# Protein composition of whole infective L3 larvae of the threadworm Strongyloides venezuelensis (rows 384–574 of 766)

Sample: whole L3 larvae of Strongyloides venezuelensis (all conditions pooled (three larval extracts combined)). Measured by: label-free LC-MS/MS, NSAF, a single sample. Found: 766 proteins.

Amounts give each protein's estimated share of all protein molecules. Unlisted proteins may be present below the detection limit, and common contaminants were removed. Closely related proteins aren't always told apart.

384. A0A0K0G3M4 – Neuronal calcium sensor 2 (inferred by orthology to a C. elegans protein)  0.054%
385. A0A0K0F734 – Transcription elongation factor B polypeptide 2 (inferred by orthology to a human protein)  0.054%
386. A0A0K0EVV0 – Lamin  0.054%
387. A0A0K0F3J8 – Thioredoxin reductase 1 (inferred by orthology to a C. elegans protein)  0.053%
388. A0A0K0G0S9 – 2-oxoisovalerate dehydrogenase subunit beta, mitochondrial  0.053%
389. A0A0K0FZ18 – Rab GDP dissociation inhibitor  0.052%
390. A0A0K0EXS6 – Peptidase_M14 domain-containing protein  0.052%
391. A0A0K0F615 – Phosphomannomutase  0.051%
392. A0A0K0F3I5 – DUF148 domain-containing protein  0.051%
393. A0A0K0F8P6 – 6-phosphogluconate dehydrogenase, decarboxylating  0.05%
394. A0A0K0FMW6 – Gut esterase 1 (inferred by orthology to a C. elegans protein)  0.05%
395. A0A0K0G2H3 – 3-oxoacyl-[acyl-carrier-protein] reductase FabG  0.05%
396. A0A0K0FCR5 – Alcohol dehydrogenase  0.05%
397. A0A0K0G238 – Thioredoxin domain-containing protein 17  0.05%
398. A0A0K0F498 – Discs large homolog 1-like protein (inferred by orthology to a zebrafish protein)  0.05%
399. A0A0K0EVP3 – DOMON domain-containing protein  0.049%
400. A0A0K0EZA1 – Major sperm protein  0.049%
401. A0A0K0F0Q1 – Zinc metalloproteinase  0.049%
402. A0A0K0FDR9 – Leucine aminopeptidase 1 (inferred by orthology to a C. elegans protein)  0.049%
403. A0A0K0F855 – Prolyl 4-hydroxylase subunit alpha-1 (inferred by orthology to a C. elegans protein)  0.048%
404. A0A0K0G0E8 – Glyoxalase 1 (inferred by orthology to a C. elegans protein)  0.048%
405. A0A0K0F8A0 – small monomeric GTPase  0.048%
406. A0A0K0G3V7 – UTP--glucose-1-phosphate uridylyltransferase  0.047%
407. A0A0K0F4U3 – Serine racemase (inferred by orthology to a human protein)  0.047%
408. A0A0K0EUD4 – 60S ribosomal protein L12 (inferred by orthology to a human protein)  0.047%
409. A0A0K0F3R5 – Poly(U)-specific endoribonuclease (inferred by orthology to a human protein)  0.046%
410. A0A0K0G4T6 – Twitchin  0.046%
411. A0A0K0F4D4 – F15C11.2 (projected from Caenorhabditis elegans ortholog ubql-1)  0.046%
412. A0A0K0FEF7 – Zinc metalloproteinase  0.046%
413. A0A0K0FKV2 – Enoyl-CoA hydratase, mitochondrial (inferred by orthology to a human protein)  0.045%
414. A0A0K0EZD2 – Alcohol dehydrogenase  0.045%
415. A0A0K0FX54 – Nidogen/entactin (inferred by orthology to a D. melanogaster protein)  0.045%
416. A0A0K0F1R1 – Isocitrate dehydrogenase  0.045%
417. A0A0K0FW42 – Actin-binding cytoskeleton protein filamin  0.045%
418. A0A0K0F7J8 – UDP-glucuronic acid decarboxylase 1 (inferred by orthology to a zebrafish protein)  0.045%
419. A0A0K0FJP0 – Eyes shut (inferred by orthology to a D. melanogaster protein)  0.044%
420. A0A0K0EUP7 – Dihydrolipoyl dehydrogenase  0.044%
421. A0A0K0FXA8 – CAP domain-containing protein (inferred by orthology to a human protein)  0.044%
422. A0A0K0FWD5 – Striated muscle preferentially expressed protein kinase (inferred by orthology to a human protein)  0.044%
423. A0A0K0EUA8 – Amontillado (inferred by orthology to a D. melanogaster protein)  0.044%
424. A0A0K0FEK1 – Persulfide dioxygenase ETHE1, mitochondrial (inferred by orthology to a human protein)  0.044%
425. A0A0K0FX29 – Microtubule-associated protein  0.043%
426. A0A0K0G1U7 – Calcium-transporting ATPase  0.043%
427. A0A0K0FGS0 – Ubiquitin carboxyl-terminal hydrolase  0.043%
428. A0A0K0FUH9 – Histidine triad nucleotide-binding protein 1 (inferred by orthology to a C. elegans protein)  0.043%
429. A0A0K0F8U3 – Serine hydroxymethyltransferase  0.043%
430. A0A0K0G3Z9 – Nucleoredoxin-like protein 2 (inferred by orthology to a human protein)  0.043%
431. A0A0K0FJ28 – Protein lethal(2)essential for life (inferred by orthology to a D. melanogaster protein)  0.043%
432. A0A0K0F8Q4 – Adenine phosphoribosyltransferase (inferred by orthology to a C. elegans protein)  0.042%
433. A0A0K0F330 – 26S proteasome non-ATPase regulatory subunit 9  0.042%
434. A0A0K0F059 – DUF725 domain-containing protein  0.042%
435. A0A0K0FK64 – Sodium/potassium-transporting ATPase subunit alpha  0.041%
436. A0A0K0F957 – GDP-L-fucose synthase (inferred by orthology to a human protein)  0.041%
437. A0A0K0G479 – CD109 antigen (inferred by orthology to a human protein)  0.041%
438. A0A0K0FVC6 – Gephyrin (inferred by orthology to a human protein)  0.041%
439. A0A0K0FW32 – BTB domain-containing protein  0.041%
440. A0A0K0FL76 – Selenium-binding protein 1 (inferred by orthology to a human protein)  0.041%
441. A0A0K0G0W9 – Putative pyridoxamine 5'-phosphate oxidase (inferred by orthology to a C. elegans protein)  0.041%
442. A0A0K0FCR8 – Zyxin (inferred by orthology to a human protein)  0.041%
443. A0A0K0F7I1 – Small nuclear ribonucleoprotein Sm D3  0.041%
444. A0A0K0F1H3 – Acetyl-CoA hydrolase  0.04%
445. A0A0K0FIC5 – Protein PBDC1 (inferred by orthology to a human protein)  0.04%
446. A0A0K0FEM2 – Putative subtilase-type proteinase (inferred by orthology to a C. elegans protein)  0.04%
447. A0A0K0FNK2 – CB1 cannabinoid receptor-interacting protein 1  0.04%
448. A0A0K0F6S2 – TPM domain-containing protein  0.04%
449. A0A0K0F5H6 – Isochorismatase domain-containing protein  0.04%
450. A0A0K0F2N2 – PAN domain protein  0.04%
451. A0A0K0F5Y3 – Glutaredoxin domain-containing protein  0.039%
452. A0A0K0EYD1 – Serine/threonine-protein phosphatase  0.039%
453. A0A0K0F7L3 – N-acetyltransferase domain-containing protein  0.039%
454. A0A0K0FYU7 – Cytochrome b-c1 complex subunit 2, mitochondrial (inferred by orthology to a human protein)  0.039%
455. A0A0K0EUE0 – BPTI/Kunitz inhibitor domain-containing protein  0.039%
456. A0A0K0FMQ3 – Tubulin--tyrosine ligase-like protein 12 (inferred by orthology to a human protein)  0.039%
457. A0A0K0FYS5 – Gamma-glutamyltranspeptidase 1  0.039%
458. A0A0K0FBK5 – Probable urocanate hydratase (projected from Caenorhabditis elegans ortholog Y51H4A.7)  0.038%
459. A0A0K0EXD7 – Peptidase_M23 domain-containing protein  0.038%
460. A0A0K0G1X4 – Ras-related protein Ral-a (inferred by orthology to a D. melanogaster protein)  0.037%
461. A0A0K0EUG6 – Tubulin alpha chain  0.037%
462. A0A0K0EXT8 – Malate dehydrogenase  0.037%
463. A0A0K0F425 – CC domain-containing protein  0.036%
464. A0A0K0EZE5 – GTP-binding nuclear protein  0.036%
465. A0A0K0FK05 – 60S ribosomal protein L18a  0.036%
466. A0A0K0FZT6 – Cytochrome b-c1 complex subunit 1, mitochondrial (inferred by orthology to a C. elegans protein)  0.036%
467. A0A0K0F1Q5 – Lysosomal alpha-mannosidase (inferred by orthology to a human protein)  0.036%
468. A0A0K0FF69 – Fimbrin (inferred by orthology to a D. melanogaster protein)  0.035%
469. A0A0K0G2I5 – Myotactin form A (projected from Caenorhabditis elegans ortholog let-805)  0.035%
470. A0A0K0EVM1 – Maltase  0.035%
471. A0A0K0FLC0 – ATP-dependent 6-phosphofructokinase  0.035%
472. A0A0K0F9F8 – Transmembrane matrix receptor MUP-4 (inferred by orthology to a C. elegans protein)  0.034%
473. A0A0K0G042 – LRRcap domain-containing protein  0.034%
474. A0A0K0F2S9 – Spectrin alpha chain, erythrocytic 1 (inferred by orthology to a human protein)  0.034%
475. A0A0K0FZR7 – CAP domain-containing protein (inferred by orthology to a human protein)  0.033%
476. A0A0K0FWX4 – Dihydrolipoyllysine-residue succinyltransferase component of 2-oxoglutarate dehydrogenase complex, mitochondrial  0.033%
477. A0A0K0FX27 – Uncharacterized protein  0.033%
478. A0A0K0FS95 – Gelsolin-like protein 1 (inferred by orthology to a C. elegans protein)  0.033%
479. A0A0K0G2D3 – Pseudouridine-5'-monophosphatase (inferred by orthology to a human protein)  0.033%
480. A0A0K0FW12 – 60S acidic ribosomal protein P0  0.033%
481. A0A0K0FZ58 – Mannose-6-phosphate isomerase  0.033%
482. A0A0K0FK84 – Cytochrome b-c1 complex subunit Rieske, mitochondrial  0.033%
483. A0A0K0F5G7 – S-formylglutathione hydrolase  0.032%
484. A0A0K0G361 – Eb1 (inferred by orthology to a D. melanogaster protein)  0.032%
485. A0A0K0G3R4 – DOMON domain-containing protein  0.032%
486. A0A0K0F2H9 – Troponin C (inferred by orthology to a C. elegans protein)  0.032%
487. A0A0K0F7Z5 – High mobility group protein DSP1 (inferred by orthology to a D. melanogaster protein)  0.031%
488. A0A0K0FGL4 – Glycogen debranching enzyme  0.031%
489. A0A0K0FAC0 – Protein DDI1 homolog 2 (inferred by orthology to a zebrafish protein)  0.031%
490. A0A0K0G2X2 – Thioredoxin-like protein 1 (inferred by orthology to a human protein)  0.031%
491. A0A0K0FHL2 – PITH domain-containing protein ZK353.9 (projected from Caenorhabditis elegans ortholog ZK353.9)  0.031%
492. A0A0K0G2K4 – Glutamate decarboxylase 1 (inferred by orthology to a human protein)  0.03%
493. A0A0K0G537 – N_BRCA1_IG domain-containing protein  0.03%
494. A0A0K0FAM7 – Nitrogen permease regulator 2-like protein (inferred by orthology to a human protein)  0.03%
495. A0A0K0FNU8 – 2-aminoethanethiol dioxygenase  0.03%
496. A0A0K0FYB5 – AMP deaminase  0.03%
497. A0A0K0F839 – Abnormal cell migration protein 18-like fibronectin type I domain-containing protein  0.03%
498. A0A0K0FY19 – 26S protease regulatory subunit S10B (inferred by orthology to a zebrafish protein)  0.03%
499. A0A0K0EU27 – Pyruvate carboxylase  0.03%
500. A0A0K0FD73 – Intermediate filament protein ifa-1 (projected from Caenorhabditis elegans ortholog ifa-1)  0.03%
501. A0A0K0G4T7 – Twitchin (projected from Caenorhabditis elegans ortholog unc-22)  0.029%
502. A0A0K0FTA2 – Protein disulfide-isomerase A6 (inferred by orthology to a human protein)  0.029%
503. A0A0K0FMN4 – Col_cuticle_N domain-containing protein  0.029%
504. A0A0K0EX98 – Uncharacterized protein  0.028%
505. A0A0K0FMJ0 – Serine/threonine-protein phosphatase 2A regulatory subunit A  0.028%
506. A0A0K0FGT2 – Putative metalloproteinase inhibitor tag-225 (inferred by orthology to a C. elegans protein)  0.028%
507. A0A0K0FUQ1 – Chd64 (inferred by orthology to a D. melanogaster protein)  0.028%
508. A0A0K0FQ84 – KH domain-containing protein  0.028%
509. A0A0K0EWI7 – DUF148 domain-containing protein  0.027%
510. A0A0K0EX79 – Choline-specific glycerophosphodiester phosphodiesterase  0.027%
511. A0A0K0FXW6 – Carrier protein (inferred by orthology to a C. elegans protein)  0.027%
512. A0A0K0EX28 – BTB domain-containing protein  0.027%
513. A0A0K0F8Y0 – 60S ribosomal protein L14 (inferred by orthology to a human protein)  0.027%
514. A0A0K0FH05 – Dihydropyrimidinase-related protein 2 (inferred by orthology to a human protein)  0.026%
515. A0A0K0FVF6 – fumarate reductase (NADH)  0.026%
516. A0A0K0G0W1 – Col_cuticle_N domain-containing protein  0.026%
517. A0A0K0F8P1 – V-type proton ATPase subunit D (inferred by orthology to a human protein)  0.026%
518. A0A0K0F3D4 – Thioredoxin reductase 1 (inferred by orthology to a C. elegans protein)  0.026%
519. A0A0K0FT42 – Reticulocyte binding protein  0.026%
520. A0A0K0EZ66 – Glycine--tRNA ligase (inferred by orthology to a human protein)  0.026%
521. A0A0K0FR00 – guanylate kinase  0.026%
522. A0A0K0F872 – Lamin-C  0.026%
523. A0A0K0FLM7 – 26S proteasome non-ATPase regulatory subunit 3 (inferred by orthology to a C. elegans protein)  0.025%
524. A0A0K0FV46 – Ribosomal protein L15  0.025%
525. A0A0K0FE69 – cAMP-dependent protein kinase catalytic subunit  0.025%
526. A0A0K0G2B7 – Anamorsin homolog  0.025%
527. A0A0K0FXJ1 – M20_dimer domain-containing protein  0.025%
528. A0A0K0G4X7 – Myosin heavy chain (inferred by orthology to a D. melanogaster protein)  0.025%
529. A0A0K0EUB1 – Jitterbug (inferred by orthology to a D. melanogaster protein)  0.024%
530. A0A0K0FLN4 – Probable glycerol kinase (projected from Caenorhabditis elegans ortholog R11F4.1)  0.024%
531. A0A0K0F873 – Peptidyl-prolyl cis-trans isomerase  0.024%
532. A0A0K0FIG9 – Phenazine biosynthesis-like domain-containing protein  0.024%
533. A0A0K0FWH2 – NFU1 iron-sulfur cluster scaffold homolog, mitochondrial  0.024%
534. A0A0K0F8R4 – Cathepsin Z (inferred by orthology to a human protein)  0.024%
535. A0A0K0F2R8 – SHSP domain-containing protein  0.024%
536. A0A0K0FYS1 – Myosin-3 (inferred by orthology to a C. elegans protein)  0.024%
537. A0A0K0FCH0 – N-acetyltransferase domain-containing protein  0.024%
538. A0A0K0EXV6 – Ethanolamine kinase  0.024%
539. A0A0K0FXJ6 – Ras suppressor protein 1 (inferred by orthology to a human protein)  0.024%
540. A0A0K0G4R9 – Glutamate--cysteine ligase (inferred by orthology to a C. elegans protein)  0.024%
541. A0A0K0F0U6 – Succinate--CoA ligase  0.024%
542. A0A0K0EU72 – 60S ribosomal protein L30 (inferred by orthology to a human protein)  0.023%
543. A0A0K0EWK5 – Uridine diphosphate glucose pyrophosphatase (inferred by orthology to a human protein)  0.023%
544. A0A0K0EYP4 – S-phase kinase-associated protein 1 (inferred by orthology to a human protein)  0.023%
545. A0A0K0F1F0 – ATP synthase subunit delta, mitochondrial (inferred by orthology to a C. elegans protein)  0.023%
546. A0A0K0FF54 – Surfactant protein B  0.023%
547. A0A0K0FV57 – Tubulin alpha chain  0.023%
548. A0A0K0FKV6 – Sodium/potassium-transporting ATPase subunit beta  0.023%
549. A0A0K0FV47 – Elongation factor G, mitochondrial  0.022%
550. A0A0K0FM39 – Putative aminopeptidase (inferred by orthology to a C. elegans protein)  0.022%
551. A0A0K0F3X2 – Laminin subunit beta-1 (inferred by orthology to a human protein)  0.022%
552. A0A0K0FNC9 – Enoyl-[acyl-carrier-protein] reductase, mitochondrial  0.022%
553. A0A0K0F8P8 – 40S ribosomal protein S25 (inferred by orthology to a C. elegans protein)  0.022%
554. A0A0K0FKU7 – NADH dehydrogenase [ubiquinone] flavoprotein 2, mitochondrial  0.022%
555. A0A0K0FGF9 – Single-stranded DNA-binding protein, mitochondrial (inferred by orthology to a C. elegans protein)  0.022%
556. A0A0K0F1Q7 – Alpha-mann_mid domain-containing protein  0.022%
557. A0A0K0F7C1 – Isovaleryl Coenzyme A dehydrogenase (inferred by orthology to a zebrafish protein)  0.022%
558. A0A0K0FFX3 – Spectrin beta chain  0.022%
559. A0A0K0FN58 – ATP synthase subunit gamma, mitochondrial (inferred by orthology to a human protein)  0.022%
560. A0A0K0FDW3 – Phosphate-regulating neutral endopeptidase (inferred by orthology to a human protein)  0.022%
561. A0A0K0G2Z3 – 40S ribosomal protein S20 (inferred by orthology to a human protein)  0.022%
562. A0A0K0FUB9 – AP complex subunit beta  0.021%
563. A0A0K0F807 – Tubulin-specific chaperone A  0.021%
564. A0A0K0F6T3 – 40S ribosomal protein S3 (inferred by orthology to a human protein)  0.021%
565. A0A0K0FE13 – L-dopachrome isomerase  0.021%
566. A0A0K0FHC8 – Proteasomal ubiquitin receptor ADRM1 homolog (inferred by orthology to a C. elegans protein)  0.021%
567. A0A0K0F9K0 – Presequence protease, mitochondrial (inferred by orthology to a human protein)  0.021%
568. A0A0K0FM38 – RPN2_C domain-containing protein  0.021%
569. A0A0K0F6E3 – Sm protein B  0.021%
570. A0A0K0EZH5 – Phosphotransferase  0.021%
571. A0A0K0FYC7 – Alpha_adaptinC2 domain-containing protein  0.02%
572. A0A0K0EVG5 – Estradiol 17-beta-dehydrogenase 8 (inferred by orthology to a human protein)  0.02%
573. A0A0K0F5R8 – Regulator of microtubule dynamics protein 1 (inferred by orthology to a human protein)  0.02%
574. A0A0K0FUM4 – 40S ribosomal protein SA  0.02%